Title: Danio rerio pudp, Pseudouridine-5'-phosphatase [Q503F9]

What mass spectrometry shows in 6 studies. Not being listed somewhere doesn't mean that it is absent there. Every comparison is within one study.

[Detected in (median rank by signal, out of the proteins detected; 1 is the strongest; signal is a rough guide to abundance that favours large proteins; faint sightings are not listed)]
  gastrointestinal tract; no. 850 of 1700 (1 study)
  PAC2 cells; no. 1900 of 6400 (1 study)
  liver; no. 1900 of 5200 (1 study)
  sperm; no. 2000 of 4700 (1 study)
  atrium; no. 2900 of 5300 (1 study)
  ventricle; no. 2800 of 5000 (1 study)
  larva; no. 3200 of 6000 (1 study)

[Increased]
  zebrafish PAC2 embryonic cell line cultured cells; day 18 (early stationary phase) vs day 7 (mid-exponential phase): 1.5x (n=3)